Title: Dyrk1a – Dual specificity tyrosine-phosphorylation-regulated kinase 1A, Mus musculus

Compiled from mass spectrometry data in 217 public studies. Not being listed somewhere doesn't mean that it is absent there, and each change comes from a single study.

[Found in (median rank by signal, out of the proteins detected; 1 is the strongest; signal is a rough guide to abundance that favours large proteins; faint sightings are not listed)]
reticulocytes — no. 800 of 2500 (1 study)
bone marrow — no. 1700 of 7600 (2 studies, 1200 to 2100)
cortical neurons — no. 1700 of 6000 (5 studies, 1400 to 2800)
small intestine — no. 2000 of 6900 (1 study)
posterior presomitic mesoderm — no. 2100 of 7400 (1 study)
right ventricle — no. 1800 of 5100 (1 study)
anterior presomitic mesoderm — no. 2300 of 7500 (1 study)
somites — no. 2300 of 7500 (1 study)
left atrium — no. 2000 of 5500 (1 study)
primary neurons — no. 3000 of 9200 (1 study)
ovary — no. 2700 of 6900 (2 studies, 1700 to 3700)
thalamus — no. 3100 of 8800 (1 study)
embryo head — no. 2800 of 7400 (1 study)
B cells — no. 2700 of 6800 (2 studies, 2200 to 3300)
Th2 cells — no. 2800 of 7200 (2 studies, 2600 to 3100)
spleen B cells — no. 2600 of 5900 (2 studies, 2200 to 3100)
striatum — no. 2900 of 7200 (4 studies, 2700 to 4300)
retina — no. 2800 of 6700 (4 studies, 1900 to 5300)
pluripotent stem cells — no. 2900 of 7000 (1 study)
hippocampal graft (Homo sapiens with Mus musculus) — no. 3100 of 7600 (1 study)
primary myoblasts — no. 2800 of 6000 (1 study)
large intestine — no. 3100 of 7300 (1 study)
T cells — no. 3000 of 6800 (2 studies, 2100 to 3800)
bone marrow inflammatory monocytes — no. 2900 of 6700 (1 study)
intestine — no. 3200 of 8000 (1 study)
hippocampus — no. 3000 of 6600 (11 studies, middle half 2600 to 3700)
hepatocytes — no. 3200 of 7700 (2 studies, 2000 to 4400)
midbrain — no. 2600 of 5100 (1 study)
inhibitory forebrain neurons — no. 2300 of 3800 (1 study)
prefrontal cortex — no. 3000 of 6300 (2 studies, 2900 to 3100)
blood progenitor cells — no. 3400 of 8300 (1 study)
neocortex — no. 2700 of 5100 (1 study)
lymph node T cells — no. 3200 of 7000 (1 study)
heart — no. 2700 of 4900 (3 studies, 1700 to 4500)
thymus — no. 3400 of 7900 (2 studies, 3300 to 3500)
neuroblastoma tumor — no. 3500 of 8200 (2 studies, 3400 to 3600)
hippocampal neurons — no. 3300 of 7300 (2 studies, 2500 to 4100)
natural killer cells — no. 2600 of 4600 (1 study)
cultured hippocampal neurons — no. 2600 of 4400 (1 study)
cerebral cortex — no. 3200 of 6800 (7 studies, 840 to 3600)
AML cells — no. 3000 of 5600 (1 study)
right atrium — no. 3000 of 5500 (2 studies, 2300 to 3700)
colon epithelial cells — no. 3500 of 7700 (1 study)
spermatogonia — no. 3100 of 5900 (2 studies, 2400 to 3800)
spleen T cells — no. 2300 of 3300 (1 study)
adipose tissue — no. 3200 of 6500 (1 study)
embryonic cerebral cortex — no. 3200 of 6200 (2 studies, 3000 to 3300)
cerebellum — no. 3300 of 6600 (5 studies, 2900 to 4000)
CD4+ T cells — no. 3500 of 7100 (5 studies, 2500 to 4000)
mIMCD3 cells — no. 3000 of 5400 (1 study)
subcutaneous white adipose tissue — no. 3200 of 6100 (1 study)
heart left ventricle — no. 3000 of 5100 (2 studies, 2500 to 3400)
kidney glomerulus — no. 3900 of 8800 (1 study)
spinal cord stem cell cultures — no. 2900 of 4900 (1 study)
cortical neurons (Mus musculus with West Nile virus) — no. 2900 of 4800 (1 study)
glomeruli — no. 4100 of 9700 (1 study)
muscle stem cells — no. 3200 of 5900 (2 studies, 3100 to 3200)
testis — no. 3700 of 7800 (4 studies, 2100 to 4700)
spinal cord macrophages — no. 3900 of 8400 (1 study)
neural retina — no. 3400 of 6200 (2 studies, 2500 to 4200)
ML-1 cells — no. 3600 of 7000 (1 study)
activated B cells — no. 3800 of 7800 (2 studies, 3600 to 3900)
blood myeloid cells — no. 3300 of 6000 (1 study)
forebrain — no. 3700 of 7600 (1 study)
embryonic stem cells — no. 3500 of 6800 (8 studies, middle half 3400 to 3800)
B16 cells — no. 3200 of 5600 (1 study)
C2C12 cells — no. 3400 of 6100 (2 studies)
brain — no. 3500 of 6400 (18 studies, middle half 2800 to 3800)
bone marrow pro/pre-B cells — no. 2800 of 4200 (1 study)
spleen — no. 4000 of 8100 (7 studies, 1300 to 5200)
marginal zone B cells — no. 3100 of 4900 (1 study)
splenic marginal zone B cells — no. 3100 of 4900 (1 study)
Hepa 1-6 cells — no. 3900 of 7800 (1 study)
NIH-3T3 cells — no. 3700 of 6800 (3 studies, 1800 to 4300)
lung — no. 4000 of 8000 (4 studies, 2800 to 4300)
naive CD4+ T cells — no. 3000 of 4500 (1 study)
podocytes — no. 3900 of 7400 (1 study)
embryo — no. 3400 of 5700 (1 study)
preosteoclasts — no. 3400 of 5600 (1 study)
hypothalamus — no. 3800 of 6700 (4 studies, 3300 to 4500)
gonadal adipose tissue — no. 3800 of 6400 (1 study)
kidney — no. 4300 of 8100 (4 studies, 3100 to 5000)
CD8+ T cells — no. 3900 of 6900 (7 studies, 2500 to 5100)
kidney tubules — no. 3700 of 6100 (2 studies, 3600 to 3800)
MutuDC cells — no. 3800 of 6400 (1 study)
Ba/F3 cells — no. 3500 of 5300 (2 studies, 3300 to 3700)
head — no. 3700 of 5800 (1 study)
IMG microglial cells — no. 4400 of 7700 (2 studies, 4000 to 4700)
skeletal muscle — no. 4000 of 6500 (3 studies, 1700 to 5600)
cardiac outflow tract — no. 3900 of 6200 (1 study)
MIN6 cells — no. 4600 of 8300 (1 study)
lung fibroblasts — no. 4200 of 7100 (1 study)
microglia — no. 4200 of 7000 (5 studies, 3600 to 5000)
embryonic fibroblasts — no. 4200 of 6800 (11 studies, middle half 3400 to 5000)
splenic red pulp macrophages — no. 4100 of 6400 (1 study)
γδT17 cells — no. 4000 of 6100 (1 study)
Th17 cells — no. 4000 of 6000 (1 study)
cytotoxic T cells — no. 4200 of 6700 (4 studies, 4100 to 4500)
BV-2 cells — no. 4400 of 7100 (2 studies, 3700 to 5000)
cortical astrocytes — no. 4200 of 6500 (1 study)
stomach — no. 4600 of 7700 (3 studies, 2900 to 5500)
round spermatids — no. 4400 of 7000 (1 study)
bone marrow-derived macrophages — no. 4400 of 7100 (4 studies, 2400 to 5400)
liver — no. 4400 of 7100 (12 studies, middle half 4000 to 4500)
spermatocytes — no. 4400 of 7000 (1 study)
colon — no. 5000 of 8800 (1 study)
liver sinusoidal endothelial cells — no. 4300 of 6500 (1 study)
cultured microglia — no. 4400 of 7000 (1 study)
LM3 cells — no. 4000 of 5800 (1 study)
B16-F10 cells — no. 4600 of 7400 (1 study)
fibroblasts — no. 4800 of 7900 (1 study)
thoracic aorta — no. 4800 of 7900 (1 study)
peritoneal macrophages — no. 4600 of 6800 (1 study)
hepatoma cells — no. 5800 of 8600 (1 study)
subcutaneous adipose tissue — no. 5900 of 8700 (1 study)
visceral adipose tissue — no. 6000 of 8700 (1 study)

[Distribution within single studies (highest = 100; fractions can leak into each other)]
brain 100, liver 49, kidney 47
spleen 100, bone marrow 91, brain 86, heart 74, down to gonadal adipose tissue 45
dorsal spinal cord 100, paw skin 61, sciatic nerve 17, dorsal root ganglion 15

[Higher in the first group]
midostaurin (100 nM, 24 h) vs untreated — subcellular fractions of mouse Ba/F3 cells expressing FLT3-ITD in the juxtamembrane domain — 2.2x (n=3)
24 h starvation vs untreated — cultured Kras-driven mouse cancer cells (PMXS vector control line) — 1.4x (n=3)
96 h vs 0 h — mouse embryonic stem cell-derived gastruloids — 1.7x (n=3)
120 h vs 0 h — mouse embryonic stem cell-derived gastruloids — 1.6x (n=3)

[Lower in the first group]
activated vs naive — primary B cells from mouse lymph nodes — 1.5x (n=3)
anti-IgM (40 h) vs naive — B cells purified from lymph nodes of adult C57BL/6 mice — 2.5x (n=3)
anti-IgM + anti-CD40 (40 h) vs naive — B cells purified from lymph nodes of adult C57BL/6 mice — 1.8x (n=3)
anti-IgM + anti-CD40 + IL-4 (40 h) vs naive — B cells purified from lymph nodes of adult C57BL/6 mice — 1.5x (n=3)
leukemia with heterozygous mutant IL7R vs control pro/pre-B cells — sorted CD45-intermediate B220-intermediate IgM-negative pro- and pre-B cell precursors from bone marrow of mice — 1.7x (n=3)
DSS colitis day 80 vs healthy — decellularized extracellular matrix of colon from mice — 2.2x (n=5)
wild-type C. rodentium-attached cells (6 dpi) vs uninfected — EpCAM+ colonic epithelial cells sorted from distal colon of C57BL/6 mice — 1.3x (n=3)
CRM12 C. rodentium-attached cells (6 dpi) vs uninfected — EpCAM+ colonic epithelial cells sorted from distal colon of C57BL/6 mice — 1.4x (n=3)
CYLD-deficient vs wild-type, day 3 of reprogramming — mouse embryonic fibroblasts and early iPSC colonies during reprogramming with Yamanaka factors — 1.6x (n=3)
serum/LIF steady state vs 2iL ground state — mouse E14Tg2a embryonic stem cells — quantified only in 2iL ground state (n=3)
2iL to serum/LIF for 1 day vs 2iL — mouse E14Tg2a embryonic stem cells — quantified only in 2iL ground state (n=3)
2iL to serum/LIF for 3 days vs 2iL — mouse E14Tg2a embryonic stem cells — quantified only in 2iL ground state (n=3)
2iL to serum/LIF for 7 days vs 2iL — mouse E14Tg2a embryonic stem cells — 1.5x (n=3)
ethanol vs untreated, in Bbs4 knockout cells — mouse kidney medullary (KM) cells — quantified only in Bbs4 KO untreated (n=3)
valinomycin vs vehicle — mouse NIH-3T3 fibroblasts — quantified only in DMSO control (n=3)

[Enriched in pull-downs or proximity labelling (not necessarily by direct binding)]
Klf2 pull-down vs control pull-down — nuclear extracts of mouse embryonic stem cells incubated with beads — quantified only in Klf2 pull-down (n=2, technical repeats)
PROX1 pull-down vs control IgG — anti-PROX1 and control IgG chromatin pull-downs from crosslinked nuclear extracts of liver of adult C57BL/6N mice — quantified only in PROX1 (n=4)

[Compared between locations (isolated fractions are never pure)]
dorsal spinal cord vs dorsal root ganglia — Mus musculus — 6.8x higher (n=6)
kidney vs brain — Mus musculus — 2.1x lower (n=2)
liver vs brain — Mus musculus — 2.1x lower (n=2)

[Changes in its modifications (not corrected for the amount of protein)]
S529 phosphorylation (Q61214): Dp1Tyb (three Dyrk1a copies) vs Dp1Tyb with Dyrk1a reduced to two copies — embryonic hearts of E13.5 mice — 1.6x higher (n=5)
S529 phosphorylation (Q61214): day 3 vs day 1 after plating, wild-type Erk1 — mouse NIH3T3 cell clones stably expressing human Erk1 — 4.1x higher (n=3)
S748 phosphorylation (Q61214): quizartinib (24 h) vs untreated — mouse Ba/F3 cells expressing FLT3-ITD with the insertion in the juxtamembrane domain — 3.1x higher (n=4)
Y145 phosphotyrosine (Q61214): Fgfr2 lacking exon 18 vs full-length Fgfr2 — mouse NMuMG mammary epithelial cells stably expressing the indicated construct — 8.9x lower (n=3)
Y321 phosphorylation (Q61214): dexamethasone vs untreated, both insulin-stimulated — mouse 3T3-L1 adipocytes differentiated in culture — 1.5x lower (n=4)
Y321 phosphorylation (Q61214): TNF vs untreated, both insulin-stimulated — mouse 3T3-L1 adipocytes differentiated in culture — 1.6x lower (n=4)
Y321 phosphorylation (Q61214): dexamethasone vs untreated, both unstimulated — mouse 3T3-L1 adipocytes differentiated in culture — 1.8x lower (n=4)
Y321 phosphorylation (Q61214): TNF vs untreated, both unstimulated — mouse 3T3-L1 adipocytes differentiated in culture — 2.4x lower (n=4)
Y321 phosphorylation (Q61214): JAK2 V617F vs wild-type JAK2, both untreated — mouse Ba/F3 pro-B cells expressing JAK2 — 1.6x lower (n=4)
Y321 phosphorylation (Q61214): MEK inhibitor vs DMSO — mouse Ba/F3 pro-B cells expressing JAK2 V617F — quantified only in DMSO (n=4)
Y321 phosphotyrosine (Q61214): Fgfr2 lacking exon 18 vs full-length Fgfr2 — mouse NMuMG mammary epithelial cells stably expressing the indicated construct — 4.8x lower (n=3)